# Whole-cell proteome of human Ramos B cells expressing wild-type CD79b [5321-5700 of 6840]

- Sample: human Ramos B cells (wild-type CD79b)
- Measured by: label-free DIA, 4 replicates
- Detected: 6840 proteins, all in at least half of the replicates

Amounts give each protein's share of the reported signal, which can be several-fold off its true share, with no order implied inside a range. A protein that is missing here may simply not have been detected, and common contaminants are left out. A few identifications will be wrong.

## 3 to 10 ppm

| Symbol | Protein name |
| --- | --- |
| AAMDC | Mth938 domain-containing protein |
| ACP2 | Lysosomal acid phosphatase |
| ACVR2A | Activin receptor type-2A |
| ADCY7 | Adenylate cyclase type 7 |
| AGFG2 | Arf-GAP domain and FG repeat-containing protein 2 |
| AGGF1 | Angiogenic factor with G patch and FHA domains 1 |
| AGTPBP1 | Cytosolic carboxypeptidase 1 |
| AICDA | Activation induced cytidine deaminase |
| AKAP17A | A-kinase anchor protein 17A |
| AKR1C2 | Aldo-keto reductase family 1 member C2 |
| AKR1C3 | Aldo-keto reductase family 1 member C3 |
| AKT1S1 | Proline-rich AKT1 substrate 1 |
| ALG6 | Dolichyl pyrophosphate Man9GlcNAc2 alpha-1,3-glucosyltransferase |
| ALKBH1 | Nucleic acid dioxygenase ALKBH1 |
| ALKBH6 | Probable RNA/DNA demethylase ALKBH6 |
| ALKBH7 | Alpha-ketoglutarate-dependent dioxygenase alkB homolog 7, mitochondrial |
| ALPK1 | Alpha-protein kinase 1 |
| AMPD3 | AMP deaminase 3 |
| ANKH | Mineralization regulator ANKH |
| AP3S2 | AP-3 complex subunit sigma-2 |
| AP5M1 | AP-5 complex subunit mu-1 |
| APEX2 | DNA-(apurinic or apyrimidinic site) endonuclease 2 |
| ARHGAP26 | Rho GTPase-activating protein 26 |
| ARK2N | Protein ARK2N |
| ARL5B | ADP-ribosylation factor-like protein 5B |
| ARL8A | ADP-ribosylation factor-like protein 8A |
| ARNT | Aryl hydrocarbon receptor nuclear translocator |
| ARPC1A | Actin-related protein 2/3 complex subunit 1A |
| ARSB | Arylsulfatase B |
| ATG2A | Autophagy-related protein 2 homolog A |
| ATP13A3 | Polyamine-transporting ATPase 13A3 |
| ATP2C1 | Calcium-transporting ATPase type 2C member 1 |
| ATPAF1 | ATP synthase mitochondrial F1 complex assembly factor 1 |
| ATXN7 | Ataxin-7 |
| AURKAIP1 | Small ribosomal subunit protein mS38 |
| B3GLCT | Beta-1,3-glucosyltransferase |
| BAP1 | Ubiquitin carboxyl-terminal hydrolase BAP1 |
| BIK | Bcl-2-interacting killer |
| BIRC3 | Baculoviral IAP repeat-containing protein 3 |
| BLK | Tyrosine-protein kinase Blk |
| BLTP2 | Bridge-like lipid transfer protein family member 2 |
| BORA | Protein aurora borealis |
| BRD9 | Bromodomain-containing protein 9 |
| BTN2A1 | Butyrophilin subfamily 2 member A1 |
| C2CD2L | Phospholipid transfer protein C2CD2L |
| C2orf69 | Mitochondrial protein C2orf69 |
| C3 | Complement C3 |
| C5orf22 | UPF0489 protein C5orf22 |
| C9orf40 | Uncharacterized protein C9orf40 |
| CABIN1 | Calcineurin-binding protein cabin-1 |
| CARD6 | Caspase recruitment domain-containing protein 6 |
| CARD8 | Caspase recruitment domain-containing protein 8 |
| CASP6 | Caspase-6 |
| CCDC167 | Coiled-coil domain-containing protein 167 |
| CCDC174 | Coiled-coil domain-containing protein 174 |
| CCDC32 | Coiled-coil domain containing 32 |
| CCDC82 | Coiled-coil domain-containing protein 82 |
| CCND3 | G1/S-specific cyclin-D3 |
| CCNL2 | Cyclin-L2 |
| CCNY | Cyclin-Y |
| CCP110 | Centriolar coiled-coil protein of 110 kDa |
| CDC45 | Cell division control protein 45 homolog |
| CDK17 | Cyclin-dependent kinase 17 |
| CDK2AP1 | Cyclin-dependent kinase 2-associated protein 1 |
| CEND1 | Cell cycle exit and neuronal differentiation protein 1 |
| CENPP | Centromere protein P |
| CEPT1 | Choline/ethanolaminephosphotransferase 1 |
| CFAP36 | Cilia- and flagella-associated protein 36 |
| CHSY1 | Chondroitin sulfate synthase 1 |
| CIAO2A | Cytosolic iron-sulfur assembly component 2A |
| CINP | Cyclin-dependent kinase 2-interacting protein |
| CNOT6 | CCR4-NOT transcription complex subunit 6 |
| CNOT8 | CCR4-NOT transcription complex subunit 8 |
| CNR2 | Cannabinoid receptor 2 |
| CNST | Consortin |
| COMMD4 | COMM domain-containing protein 4 |
| COMTD1 | Catechol O-methyltransferase domain-containing protein 1 |
| CPNE2 | Copine-2 |
| CRTC1 | CREB-regulated transcription coactivator 1 |
| CRY2 | Cryptochrome-2 |
| CSNK1G1 | Casein kinase I isoform gamma-1 |
| CSNK1G2 | Casein kinase I isoform gamma-2 |
| CTNNAL1 | Alpha-catulin |
| DCAF5 | DDB1- and CUL4-associated factor 5 |
| DECR2 | Peroxisomal 2,4-dienoyl-CoA reductase [(3E)-enoyl-CoA-producing] |
| DEPDC5 | GATOR1 complex protein DEPDC5 |
| DESI2 | Deubiquitinase DESI2 |
| DHX33 | ATP-dependent RNA helicase DHX33 |
| DHX35 | Probable ATP-dependent RNA helicase DHX35 |
| DHX40 | Probable ATP-dependent RNA helicase DHX40 |
| DNAJB2 | DnaJ homolog subfamily B member 2 |
| DNAL1 | Dynein axonemal light chain 1 |
| DNASE2 | Deoxyribonuclease-2-alpha |
| DOCK9 | Dedicator of cytokinesis 9 |
| DPP8 | Dipeptidyl peptidase 8 |
| DUS4L-BCAP29 | DUS4L-BCAP29 readthrough |
| EDEM3 | ER degradation-enhancing alpha-mannosidase-like protein 3 |
| EGLN1 | Egl nine homolog 1 |
| EI24 | Etoposide-induced protein 2.4 homolog |
| ELAC1 | Zinc phosphodiesterase ELAC protein 1 |
| EMC4 | ER membrane protein complex subunit 4 |
| EMC8 | ER membrane protein complex subunit 8 |
| ENOSF1 | Mitochondrial enolase superfamily member 1 |
| ENTR1 | Endosome-associated-trafficking regulator 1 |
| EOGT | EGF domain-specific O-linked N-acetylglucosamine transferase |
| ETV3 | ETS translocation variant 3 |
| ETV6 | Transcription factor ETV6 |
| FADS1 | Acyl-CoA (8-3)-desaturase |
| FAM120B | Constitutive coactivator of peroxisome proliferator-activated receptor gamma |
| FAM76A | Protein FAM76A |
| FAM8A1 | Protein FAM8A1 |
| FANCA | Fanconi anemia group A protein |
| FBRSL1 | Fibrosin-1-like protein |
| FBXO46 | F-box only protein 46 |
| FCSK | L-fucose kinase |
| FHL1 | Four and a half LIM domains protein 1 |
| FIGNL1 | Fidgetin-like protein 1 |
| FOXO1 | Forkhead box protein O1 |
| FOXP1 | Forkhead box protein P1 |
| FTSJ1 | tRNA (cytidine(32)/guanosine(34)-2'-O)-methyltransferase |
| GALNT6 | Polypeptide N-acetylgalactosaminyltransferase 6 |
| GBA1 | Lysosomal acid glucosylceramidase |
| GBA2 | Non-lysosomal glucosylceramidase |
| GBP1 | Guanylate-binding protein 1 |
| GFER | FAD-linked sulfhydryl oxidase ALR |
| GGNBP2 | Gametogenetin-binding protein 2 |
| GID4 | Glucose-induced degradation protein 4 homolog |
| GMEB1 | Glucocorticoid modulatory element-binding protein 1 |
| GMEB2 | Glucocorticoid modulatory element-binding protein 2 |
| GNB3 | Guanine nucleotide-binding protein G(I)/G(S)/G(T) subunit beta-3 |
| GNE | Bifunctional UDP-N-acetylglucosamine 2-epimerase/N-acetylmannosamine kinase |
| GNPNAT1 | Glucosamine 6-phosphate N-acetyltransferase |
| GPN3 | GPN-loop GTPase 3 |
| GRAMD4 | GRAM domain-containing protein 4 |
| GSKIP | GSK3B-interacting protein |
| GTF3A | Transcription factor IIIA |
| HAGHL | Hydroxyacylglutathione hydrolase like |
| HAUS7 | HAUS augmin-like complex subunit 7 |
| HELZ2 | 3'-5' exoribonuclease HELZ2 |
| HSP90AB3P | Putative heat shock protein HSP 90-beta-3 |
| ICAM2 | Intercellular adhesion molecule 2 |
| IER3IP1 | Immediate early response 3-interacting protein 1 |
| IGF1R | Insulin-like growth factor 1 receptor |
| INO80C | INO80 complex subunit C |
| INPP5K | Inositol polyphosphate 5-phosphatase K |
| INTS10 | Integrator complex subunit 10 |
| INTS6 | Integrator complex subunit 6 |
| IRAK1 | Interleukin-1 receptor-associated kinase 1 |
| IRF7 | Interferon regulatory factor 7 |
| IRS1 | Insulin receptor substrate 1 |
| ISG20L2 | Interferon-stimulated 20 kDa exonuclease-like 2 |
| ITFG2 | KICSTOR complex protein ITFG2 |
| ITPR2 | Inositol 1,4,5-trisphosphate-gated calcium channel ITPR2 |
| ITSN1 | Intersectin-1 |
| IVNS1ABP | Influenza virus NS1A-binding protein |
| KANK1 | KN motif and ankyrin repeat domain-containing protein 1 |
| KANSL2 | KAT8 regulatory NSL complex subunit 2 |
| KCTD9 | BTB/POZ domain-containing protein KCTD9 |
| KDELR1 | ER lumen protein-retaining receptor 1 |
| KDM1B | Lysine-specific histone demethylase 2 |
| KDSR | 3-ketodihydrosphingosine reductase |
| KIF1C | Kinesin-like protein KIF1C |
| KIF20B | Kinesin-like protein KIF20B |
| KLHL11 | Kelch-like protein 11 |
| KXD1 | KxDL motif-containing protein 1 |
| LEMD3 | Inner nuclear membrane protein Man1 |
| LENG9 | Leukocyte receptor cluster member 9 |
| LGMN | Legumain |
| LMF2 | Lipase maturation factor 2 |
| LMTK2 | Serine/threonine-protein kinase LMTK2 |
| LPCAT4 | Lysophospholipid acyltransferase LPCAT4 |
| LRCH1 | Leucine-rich repeat and calponin homology domain-containing protein 1 |
| LRIF1 | Ligand-dependent nuclear receptor-interacting factor 1 |
| LRRC8C | Volume-regulated anion channel subunit LRRC8C |
| LSM10 | U7 snRNA-associated Sm-like protein LSm10 |
| LSM11 | U7 snRNA-associated Sm-like protein LSm11 |
| LSM5 | U6 snRNA-associated Sm-like protein LSm5 |
| LZTFL1 | Leucine zipper transcription factor-like protein 1 |
| LZTR1 | Leucine-zipper-like transcriptional regulator 1 |
| MAD2L1BP | MAD2L1-binding protein |
| MALSU1 | Mitochondrial assembly of ribosomal large subunit protein 1 |
| MANBA | Beta-mannosidase |
| MAP1LC3C | Microtubule-associated protein 1 light chain 3 gamma |
| MAP3K5 | Mitogen-activated protein kinase kinase kinase 5 |
| MARCHF5 | E3 ubiquitin-protein ligase MARCHF5 |
| MARCHF7 | E3 ubiquitin-protein ligase MARCHF7 |
| MED16 | Mediator of RNA polymerase II transcription subunit 16 |
| MED30 | Mediator of RNA polymerase II transcription subunit 30 |
| MED31 | Mediator of RNA polymerase II transcription subunit 31 |
| MED7 | Mediator of RNA polymerase II transcription subunit 7 |
| MEIS2 | Homeobox protein Meis2 |
| MFSD5 | Molybdate-anion transporter |
| MGAT1 | Alpha-1,3-mannosyl-glycoprotein 2-beta-N-acetylglucosaminyltransferase |
| MGST3 | Glutathione S-transferase 3, mitochondrial |
| MRPL12 | Large ribosomal subunit protein bL12m |
| MRPL41 | Large ribosomal subunit protein mL41 |
| MRTFB | Myocardin-related transcription factor B |
| MSI2 | RNA-binding protein Musashi homolog 2 |
| MTFMT | Methionyl-tRNA formyltransferase, mitochondrial |
| MTNAP1 | Mitochondrial nucleoid-associated protein 1 |
| MYO1F | Unconventional myosin-If |
| NABP2 | SOSS complex subunit B1 |
| NAGA | Alpha-N-acetylgalactosaminidase |
| NAGLU | Alpha-N-acetylglucosaminidase |
| NCALD | Neurocalcin-delta |
| NCOA6 | Nuclear receptor coactivator 6 |
| NDE1 | Nuclear distribution protein nudE homolog 1 |
| NDFIP1 | NEDD4 family-interacting protein 1 |
| NDUFB1 | NADH dehydrogenase [ubiquinone] 1 beta subcomplex subunit 1 |
| NECAP1 | Adaptin ear-binding coat-associated protein 1 |
| NECTIN1 | Nectin-1 |
| NET1 | Neuroepithelial cell-transforming gene 1 protein |
| NEU3 | Sialidase-3 |
| NF2 | Merlin |
| NFATC1 | Nuclear factor of activated T-cells, cytoplasmic 1 |
| NFATC3 | Nuclear factor of activated T-cells, cytoplasmic 3 |
| NHLRC3 | NHL repeat-containing protein 3 |
| NRM | Nurim |
| NUBPL | Iron-sulfur cluster transfer protein NUBPL |
| NUDT14 | Uridine diphosphate glucose pyrophosphatase NUDT14 |
| NUDT16L1 | Tudor-interacting repair regulator protein |
| NUDT18 | 8-oxo-dGDP phosphatase NUDT18 |
| NUDT22 | Nudix hydrolase 22 |
| NUMBL | Numb-like protein |
| ORMDL1 | ORM1-like protein 1 |
| PARP16 | Protein mono-ADP-ribosyltransferase PARP16 |
| PCCB | Propionyl-CoA carboxylase beta chain, mitochondrial |
| PCNX3 | Pecanex-like protein 3 |
| PDCD7 | Programmed cell death protein 7 |
| PDE4D | 3',5'-cyclic-AMP phosphodiesterase 4D |
| PDLIM2 | PDZ and LIM domain protein 2 |
| PDZD8 | PDZ domain-containing protein 8 |
| PER1 | Period circadian protein homolog 1 |
| PHF3 | PHD finger protein 3 |
| PI4K2B | Phosphatidylinositol 4-kinase type 2-beta |
| PIK3CB | Phosphatidylinositol 4,5-bisphosphate 3-kinase catalytic subunit beta isoform |
| PLCB3 | 1-phosphatidylinositol 4,5-bisphosphate phosphodiesterase beta-3 |
| PLEKHM1 | Pleckstrin homology domain-containing family M member 1 |
| PMF1 | Polyamine-modulated factor 1 |
| POLK | DNA polymerase kappa |
| POLL | DNA polymerase lambda |
| PPIP5K1 | Inositol hexakisphosphate and diphosphoinositol-pentakisphosphate kinase |
| PPP1CC | Serine/threonine-protein phosphatase PP1-gamma catalytic subunit |
| PPP1R16B | Protein phosphatase 1 regulatory inhibitor subunit 16B |
| PRKAR1B | cAMP-dependent protein kinase type I-beta regulatory subunit |
| PRR14L | Protein PRR14L |
| PSMG3 | Proteasome assembly chaperone 3 |
| PTDSS2 | Phosphatidylserine synthase 2 |
| PTP4A1 | Protein tyrosine phosphatase type IVA 1 |
| PTPRE | Receptor-type tyrosine-protein phosphatase epsilon |
| PUS10 | tRNA pseudouridine synthase Pus10 |
| R3HCC1 | R3H and coiled-coil domain-containing protein 1 |
| RAB30 | Ras-related protein Rab-30 |
| RAD18 | E3 ubiquitin-protein ligase RAD18 |
| RAD51D | DNA repair protein RAD51 homolog 4 |
| RALGAPA1 | Ral GTPase activating protein catalytic subunit alpha 1 |
| RANBP10 | Ran-binding protein 10 |
| RAP2C | Ras-related protein Rap-2c |
| RBM6 | RNA-binding protein 6 |
| RBSN | Rabenosyn-5 |
| RC3H1 | Roquin-1 |
| RELB | Transcription factor RelB |
| RFX7 | DNA-binding protein RFX7 |
| RIC1 | Guanine nucleotide exchange factor subunit RIC1 |
| RICTOR | Rapamycin-insensitive companion of mTOR |
| RIDA | 2-iminobutanoate/2-iminopropanoate deaminase |
| RIGI | Antiviral innate immune response receptor RIG-I |
| RIPK2 | Receptor-interacting serine/threonine-protein kinase 2 |
| RNASET2 | Ribonuclease T2 |
| RNF220 | E3 ubiquitin-protein ligase RNF220 |
| RPS6KA4 | Ribosomal protein S6 kinase alpha-4 |
| RRAS2 | Ras-related protein R-Ras2 |
| S1PR2 | Sphingosine 1-phosphate receptor 2 |
| SAC3D1 | SAC3 domain-containing protein 1 |
| SAMD1 | Sterile alpha motif domain-containing protein 1 |
| SAMD4B | Protein Smaug homolog 2 |
| SCAP | Sterol regulatory element-binding protein cleavage-activating protein |
| SCART1 | Scavenger receptor cysteine-rich domain-containing protein SCART1 |
| SCIMP | SLP adapter and CSK-interacting membrane protein |
| SEC61G | Protein transport protein Sec61 subunit gamma |
| SECISBP2 | Selenocysteine insertion sequence-binding protein 2 |
| SERINC1 | Serine incorporator 1 |
| SGPP1 | Sphingosine-1-phosphate phosphatase 1 |
| SGTB | Small glutamine-rich tetratricopeptide repeat-containing protein beta |
| SH2D3C | SH2 domain-containing protein 3C |
| SHARPIN | Sharpin |
| SKA1 | SKA complex subunit 1 |
| SKA3 | Spindle and kinetochore-associated protein 3 |
| SLAIN1 | SLAIN motif-containing protein 1 |
| SLC15A4 | Solute carrier family 15 member 4 |
| SLC25A25 | Mitochondrial adenyl nucleotide antiporter SLC25A25 |
| SLC25A4 | ADP/ATP translocase 1 |
| SLC26A6 | Solute carrier family 26 member 6 |
| SLC30A1 | Proton-coupled zinc antiporter SLC30A1 |
| SLC35A4 | SLC35A4 upstream open reading frame protein |
| SLC35E2B | Solute carrier family 35 member E2B |
| SLC38A10 | Solute carrier family 38 member 10 |
| SLC38A9 | Neutral amino acid transporter 9 |
| SLC39A6 | Zinc transporter ZIP6 |
| SMPD2 | Sphingomyelin phosphodiesterase 2 |
| SNX10 | Sorting nexin-10 |
| SNX25 | Sorting nexin 25 |
| SNX30 | Sorting nexin-30 |
| SPATA2 | Spermatogenesis-associated protein 2 |
| SPI1 | Transcription factor PU.1 |
| SPNS1 | Protein spinster homolog 1 |
| SRSF8 | Serine/arginine-rich splicing factor 8 |
| SSR3 | Translocon-associated protein subunit gamma |
| STAM2 | Signal transducing adapter molecule 2 |
| STK38L | Serine/threonine-protein kinase 38-like |
| SUDS3 | Sin3 histone deacetylase corepressor complex component SDS3 |
| SYNJ2BP-COX16 | Cytochrome c oxidase assembly protein COX16 homolog, mitochondrial |
| TADA3 | Transcriptional adapter 3 |
| TAF12 | Transcription initiation factor TFIID subunit 12 |
| TAF1B | TATA box-binding protein-associated factor RNA polymerase I subunit B |
| TAF2 | Transcription initiation factor TFIID subunit 2 |
| TBC1D7 | TBC1 domain family member 7 |
| TCF12 | Transcription factor 12 |
| TDG | G/T mismatch-specific thymine DNA glycosylase |
| TEC | Tyrosine-protein kinase Tec |
| TFAP4 | Transcription factor AP-4 |
| TFDP1 | Transcription factor Dp-1 |
| TIAM1 | Rho guanine nucleotide exchange factor TIAM1 |
| TMC8 | Transmembrane channel-like protein 8 |
| TMEM177 | Transmembrane protein 177 |
| TMEM223 | Transmembrane protein 223 |
| TMEM59 | Transmembrane protein 59 |
| TMEM62 | Transmembrane protein 62 |
| TMEM65 | Transmembrane protein 65 |
| TNFAIP8 | Tumor necrosis factor alpha-induced protein 8 |
| TNIP2 | TNFAIP3-interacting protein 2 |
| TOMM5 | Mitochondrial import receptor subunit TOM5 homolog |
| TOP3A | DNA topoisomerase 3-alpha |
| TOX4 | TOX high mobility group box family member 4 |
| TPST2 | Protein-tyrosine sulfotransferase 2 |
| TRAF3IP3 | TRAF3-interacting JNK-activating modulator |
| TRAPPC6A | Trafficking protein particle complex subunit 6A |
| TRIM27 | Zinc finger protein RFP |
| TRIM32 | E3 ubiquitin-protein ligase TRIM32 |
| TRIM5 | Tripartite motif-containing protein 5 |
| TRUB2 | Pseudouridylate synthase TRUB2, mitochondrial |
| TSC1 | Hamartin |
| TSEN15 | tRNA-splicing endonuclease subunit Sen15 |
| TSPAN3 | Tetraspanin-3 |
| TSPO | Translocator protein |
| TVP23B | Golgi apparatus membrane protein TVP23 homolog B |
| TXLNB | Beta-taxilin |
| TXNL4B | Thioredoxin-like protein 4B |
| UBE3D | E3 ubiquitin-protein ligase E3D |
| UNC119B | Protein unc-119 homolog B |
| UPRT | Uracil phosphoribosyltransferase homolog |
| UQCC4 | Ubiquinol-cytochrome c reductase complex assembly factor 4 |
| URM1 | Ubiquitin-related modifier 1 |
| USP33 | Ubiquitin carboxyl-terminal hydrolase 33 |
| UTP15 | U3 small nucleolar RNA-associated protein 15 homolog |
| VPS13B | Intermembrane lipid transfer protein VPS13B |
| VPS37A | Vacuolar protein sorting-associated protein 37A |
| WDR46 | WD repeat-containing protein 46 |
| WDR47 | WD repeat-containing protein 47 |
| WDR59 | GATOR2 complex protein WDR59 |
| WHAMM | WASP homolog-associated protein with actin, membranes and microtubules |
| WRAP53 | Telomerase Cajal body protein 1 |
| YIF1B | Protein YIF1B |
| YY1AP1 | YY1-associated protein 1 |
| ZBTB2 | Zinc finger and BTB domain-containing protein 2 |
| ZBTB48 | Zinc finger and BTB domain-containing protein 48 |
| ZC3H3 | Zinc finger CCCH domain-containing protein 3 |
| ZCCHC2 | Zinc finger CCHC domain-containing protein 2 |
| ZFPL1 | Zinc finger protein-like 1 |
| ZFYVE1 | Zinc finger FYVE domain-containing protein 1 |
| ZFYVE16 | Zinc finger FYVE domain-containing protein 16 |
| ZMIZ2 | Zinc finger MIZ domain-containing protein 2 |
| ZMYND8 | MYND-type zinc finger-containing chromatin reader ZMYND8 |
| ZNF12 | Zinc finger protein 12 |
| ZNF146 | Zinc finger protein OZF |
| ZNF48 | Zinc finger protein 48 |
| ZNF511 | Zinc finger protein 511 |
| ZNF747 | Zinc finger protein 747 |
| ZNF8 | Zinc finger protein 8 |
| ZNHIT6 | Box C/D snoRNA protein 1 |